## Oryctolagus cuniculus Large ribosomal subunit protein eL8 (RPL7A)

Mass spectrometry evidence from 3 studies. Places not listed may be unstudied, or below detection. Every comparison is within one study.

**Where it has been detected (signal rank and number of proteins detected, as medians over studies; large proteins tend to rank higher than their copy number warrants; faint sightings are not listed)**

* liver (Oryctolagus cuniculus with Rabbit haemorrhagic disease virus); no. 37 of 1200 (1 study)
* liver; no. 86 of 1100 (1 study)
* heart left ventricle; no. 890 of 4300 (1 study)

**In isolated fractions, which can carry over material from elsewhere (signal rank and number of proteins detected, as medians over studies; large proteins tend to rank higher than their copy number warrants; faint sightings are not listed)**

* brain, extracellular vesicles; no. 370 of 1600 (1 study)